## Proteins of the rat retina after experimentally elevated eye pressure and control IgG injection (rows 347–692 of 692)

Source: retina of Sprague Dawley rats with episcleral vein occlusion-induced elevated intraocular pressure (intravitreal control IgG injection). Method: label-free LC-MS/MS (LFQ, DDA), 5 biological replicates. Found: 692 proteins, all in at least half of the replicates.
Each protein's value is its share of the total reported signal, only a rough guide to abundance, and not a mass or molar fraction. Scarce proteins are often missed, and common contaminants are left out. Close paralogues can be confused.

Ap2s1: 350 ppm; Trim28: 350 ppm; Ppp1cc: 350 ppm; Otub1: 350 ppm; Rplp2: 350 ppm; Atp5me: 340 ppm; Rbp1: 340 ppm; Slc25a18: 340 ppm; Rps18: 340 ppm; Atp5pb: 340 ppm; Tufm: 340 ppm; Grk1: 340 ppm; Sod2: 330 ppm; Ap2b1: 330 ppm.
Crybb3: 330 ppm; Mapt: 330 ppm; Map1a: 330 ppm; Cltb: 330 ppm; Syngr1: 330 ppm, seen in 4 of 5; Ptbp2: 330 ppm; Acsl6: 320 ppm; Ogdh: 320 ppm; Lsamp: 320 ppm; Thop1: 320 ppm; Dync1i2: 320 ppm; C1qbp: 320 ppm; Tppp: 320 ppm; Fkbp4: 320 ppm.
Eef2: 310 ppm; Prkaca: 310 ppm; Pdia6: 310 ppm; Slc2a1: 310 ppm; Actr3: 310 ppm; Cdh2: 300 ppm; Dctn2: 300 ppm; Pa2g4: 300 ppm; Pafah1b1: 300 ppm; Sarnp: 300 ppm; St13: 300 ppm; Txn: 300 ppm, seen in 4 of 5; Aldh9a1: 290 ppm; Kif5b: 290 ppm.
Pdxp: 290 ppm; Pfkp: 290 ppm; Rpl5: 290 ppm; Impact: 290 ppm; Gstm5: 290 ppm; Crybb1: 280 ppm; Akr7a2: 280 ppm; Pitpna: 280 ppm; Rpl23: 280 ppm; Hagh: 280 ppm; Septin2: 280 ppm; Lta4h: 280 ppm; Eef1d: 280 ppm; Nudc: 280 ppm.
Impg1: 280 ppm; Lmnb1: 280 ppm; Ahcyl1: 270 ppm; Msn: 270 ppm; Elob: 270 ppm; Ndrg1: 270 ppm; Rap1b: 270 ppm; Csnk2b: 270 ppm, seen in 4 of 5; Tra2b: 270 ppm, seen in 4 of 5; Cndp2: 260 ppm; Lasp1: 260 ppm; Idh1: 260 ppm, seen in 4 of 5; Ctbp1: 260 ppm; Camk2b: 260 ppm.
Sirt2: 260 ppm; Csnk2a1: 260 ppm; Map4: 260 ppm; Lap3: 250 ppm; Dlg4: 250 ppm; Ppp2r1b: 250 ppm; Fubp1: 250 ppm; Rtcb: 250 ppm; Srsf5: 250 ppm; Gstt2: 250 ppm; Aqp4: 250 ppm; Rbbp7: 250 ppm; Vapa: 250 ppm; Fh: 250 ppm.
Uso1: 240 ppm; Msi1: 240 ppm; Oxr1: 240 ppm; Atp6v1f: 240 ppm; Gad2: 240 ppm; Hadha: 240 ppm; Lancl1: 240 ppm; Septin11: 240 ppm; Mapre3: 240 ppm; Rnh1: 240 ppm; Sae1: 240 ppm; Efhd2: 240 ppm; Glod4: 230 ppm; Oat: 230 ppm.
Eif4h: 230 ppm; Qdpr: 230 ppm; Dynlrb1: 230 ppm; Cadm3: 230 ppm; Ppp1r7: 230 ppm; Prps1: 230 ppm; Pnp: 230 ppm; Nherf1: 230 ppm; Atp1a2: 230 ppm; Dcps: 230 ppm; Esd: 230 ppm, seen in 3 of 5; Acot7: 220 ppm, seen in 4 of 5; Abhd14b: 220 ppm; Psma6: 220 ppm.
Prmt1: 220 ppm; Tnr: 220 ppm; Psma3: 220 ppm, seen in 4 of 5; Acadm: 220 ppm; Ctbp2: 220 ppm; Dctn1: 220 ppm; Cryba1: 220 ppm, seen in 4 of 5; Rps8: 220 ppm; Rnpep: 220 ppm; Ilf3: 220 ppm; Rpl9: 220 ppm; Cd81: 210 ppm; Napa: 210 ppm; Thy1: 210 ppm, seen in 3 of 5.
Dnaja2: 210 ppm; Tpt1: 210 ppm; Cops4: 210 ppm; Cmas: 210 ppm; Oxct1: 210 ppm; Pafah1b2: 210 ppm; Tf: 210 ppm; Sirpa: 200 ppm; Negr1: 200 ppm; Gnas: 200 ppm; Uqcrc2: 200 ppm; Tmpo: 200 ppm; Mapre2: 190 ppm, seen in 4 of 5; Vdac2: 190 ppm.
Naxe: 190 ppm; Ttyh1: 190 ppm; Rpl4: 190 ppm; Aldh7a1: 190 ppm; Hpca: 190 ppm; Atp2b2: 190 ppm; Ntm: 190 ppm; Pcmt1: 190 ppm; Mat2a: 190 ppm; Rpl18: 190 ppm; Arpc1a: 190 ppm; Acad9: 190 ppm; Pabpc1: 180 ppm; Ppm1b: 180 ppm.
Capza1: 180 ppm; Clta: 180 ppm, seen in 3 of 5; Ptgr1: 180 ppm; Sptbn2: 180 ppm; Sgta: 180 ppm; Lmna: 180 ppm; Rufy3: 180 ppm; Psmb3: 180 ppm; Psmd1: 180 ppm; Lrpprc: 180 ppm; Nap1l4: 180 ppm; Ctnnb1: 180 ppm; Ppp3cb/Ppp3ca: 180 ppm; Srsf2: 180 ppm, seen in 3 of 5.
Aldh1a1: 180 ppm, seen in 4 of 5; Xpo1: 170 ppm, seen in 4 of 5; Tcea1: 170 ppm; Atox1: 170 ppm; Itpa: 170 ppm; Rpl7a: 170 ppm; Acp1: 170 ppm; Wdr7: 170 ppm; Mpp2: 170 ppm; Pak2: 170 ppm, seen in 4 of 5; Uba3: 170 ppm; Etfa: 170 ppm; Dars1: 170 ppm; Slc17a7/Slc17a6: 170 ppm, seen in 3 of 5.
Dlg2: 170 ppm; Fgf2: 160 ppm, seen in 4 of 5; Dbn1: 160 ppm; Aars1: 160 ppm; Psmb2: 160 ppm; Rab18: 160 ppm, seen in 4 of 5; Pspc1: 160 ppm; Rplp0: 160 ppm; Bpnt1: 160 ppm; Xpnpep1: 150 ppm; Hk2: 150 ppm; Rab3c: 150 ppm; Osgep: 150 ppm, seen in 4 of 5; Gucy2e: 150 ppm.
Cmpk1: 150 ppm; Atp2a2: 150 ppm; Dbnl: 150 ppm; Psma4: 150 ppm; Vars1: 150 ppm; Rpl6: 150 ppm; Aak1: 140 ppm; Cyb5r3: 140 ppm; Mpi: 140 ppm; Puf60: 140 ppm, seen in 4 of 5; Acat1: 140 ppm, seen in 4 of 5; Cplx2: 140 ppm; Rbm8a: 140 ppm; Padi2: 140 ppm.
Eloc: 140 ppm; Fasn: 140 ppm; Psmc5: 140 ppm, seen in 4 of 5; Dek: 140 ppm; Rpl12: 140 ppm; Hras/Kras/Nras: 140 ppm, seen in 3 of 5; Gucy1b1: 140 ppm; Ppme1: 140 ppm; Sec22b: 140 ppm; Psmc3: 130 ppm; Cdc37: 130 ppm, seen in 4 of 5; Rpl30: 130 ppm, seen in 3 of 5; Ogdhl: 130 ppm, seen in 4 of 5; Tpm4: 130 ppm, seen in 4 of 5.
Tsnax: 130 ppm, seen in 4 of 5; Hyou1: 130 ppm; Gps1: 130 ppm; Ppt1: 130 ppm; Pc: 130 ppm; Psmc2: 130 ppm; Actr2: 130 ppm; Cnn3: 130 ppm; Copb1: 130 ppm; Ehd1/Ehd3: 130 ppm; Psma2: 130 ppm; Pcyox1: 130 ppm; Lin7c: 130 ppm; Atic: 120 ppm.
Trap1: 120 ppm; Myl6: 120 ppm, seen in 3 of 5; Psmd2: 120 ppm, seen in 4 of 5; Ppib: 120 ppm, seen in 4 of 5; Magoh: 120 ppm, seen in 3 of 5; Rps13: 120 ppm, seen in 3 of 5; Fahd2a: 120 ppm, seen in 4 of 5; Tpr: 120 ppm, seen in 3 of 5; Dync1li2: 120 ppm, seen in 4 of 5; Rpl13a: 120 ppm, seen in 4 of 5; Gucy1a1: 120 ppm; Rpl3: 120 ppm; Calb1: 120 ppm, seen in 4 of 5; Hadhb: 120 ppm.
Atp6v1c1: 120 ppm; Apoe: 120 ppm; Rcn2: 120 ppm, seen in 4 of 5; Fis1: 120 ppm, seen in 4 of 5; A2m: 120 ppm, seen in 4 of 5; G6pdx: 120 ppm; Dpp3: 120 ppm; Scgn: 110 ppm, seen in 3 of 5; Psmc1: 110 ppm; Cavin1: 110 ppm; Ncdn: 110 ppm; Idh2: 110 ppm, seen in 4 of 5; Ezr: 110 ppm, seen in 4 of 5; Sugt1: 110 ppm.
Prxl2a: 110 ppm; Isoc1: 110 ppm, seen in 4 of 5; Ube2d3/Ube2d2/Ube2d2b/…: 110 ppm, seen in 3 of 5; Septin8: 110 ppm; Dnm1l: 110 ppm; Add3: 110 ppm; Uqcrc1: 110 ppm, seen in 4 of 5; Tars1: 110 ppm, seen in 4 of 5; Scrn2: 110 ppm, seen in 3 of 5; Safb: 110 ppm; Cav1: 100 ppm, seen in 3 of 5; Clu: 100 ppm, seen in 4 of 5; Psme1: 99 ppm; Gap43: 99 ppm, seen in 4 of 5.
Snca: 99 ppm, seen in 4 of 5; Pip4k2b: 98 ppm; Cd59: 98 ppm, seen in 4 of 5; Eif3b: 97 ppm, seen in 4 of 5; Gnaz: 97 ppm, seen in 4 of 5; Cops8: 97 ppm; Snrnp200: 97 ppm; Capzb: 96 ppm, seen in 4 of 5; Copb2: 96 ppm; Slc25a11: 93 ppm; Wars1: 91 ppm; Tmod2: 91 ppm; Skic8: 91 ppm; Pdcd6ip: 90 ppm, seen in 4 of 5.
Aco1: 90 ppm, seen in 4 of 5; Chd5: 89 ppm, seen in 3 of 5; Erlin2: 89 ppm, seen in 3 of 5; Gcsh: 88 ppm, seen in 4 of 5; Crk: 88 ppm, seen in 3 of 5; Vdac3: 88 ppm, seen in 4 of 5; Dync1li1: 86 ppm; Eif2s3/Eif2s3y: 86 ppm; Aldh3a2: 85 ppm, seen in 3 of 5; Hspb1: 84 ppm, seen in 4 of 5; Gtpbp1: 84 ppm, seen in 3 of 5; Phgdh: 82 ppm, seen in 3 of 5; Rpl17: 82 ppm, seen in 3 of 5; Twf1: 79 ppm, seen in 3 of 5.
Phyhipl: 78 ppm, seen in 3 of 5; Palm: 77 ppm, seen in 3 of 5; Add2: 75 ppm; Rab35: 74 ppm, seen in 3 of 5; Ppp2r2a: 74 ppm, seen in 4 of 5; Cisd1: 74 ppm, seen in 3 of 5; Snu13: 72 ppm, seen in 3 of 5; Ncald: 71 ppm; Sf3b4: 71 ppm, seen in 4 of 5; Rpn2: 71 ppm, seen in 3 of 5; Dnm3: 71 ppm; Ptbp1: 70 ppm; Coro1b: 70 ppm; Arf6: 67 ppm, seen in 3 of 5.
Sfxn3: 66 ppm; Uggt1: 66 ppm, seen in 3 of 5; Eif4a3: 66 ppm, seen in 4 of 5; Nefl: 65 ppm, seen in 4 of 5; Vat1: 61 ppm, seen in 3 of 5; Aipl1: 61 ppm, seen in 3 of 5; Scp2: 60 ppm, seen in 3 of 5; Rps5: 59 ppm, seen in 3 of 5; Klc1: 59 ppm, seen in 3 of 5; Usp7: 58 ppm, seen in 3 of 5; Bdh1: 56 ppm, seen in 3 of 5; Psmb5: 55 ppm, seen in 3 of 5; Cd44: 54 ppm, seen in 3 of 5; Ppp1cb/Ppp1ca: 53 ppm, seen in 3 of 5.
Cacna2d2/Cacna2d1: 53 ppm, seen in 3 of 5; Plaa: 50 ppm, seen in 3 of 5; Opn1mw: 48 ppm, seen in 3 of 5; Trim2: 47 ppm, seen in 3 of 5; Vcl: 47 ppm, seen in 3 of 5; Crygs: 45 ppm, seen in 3 of 5; Cds2: 45 ppm, seen in 3 of 5; Cox4i1: 45 ppm, seen in 3 of 5; Ahsg: 45 ppm, seen in 3 of 5; H4c2: 8.2 ppm.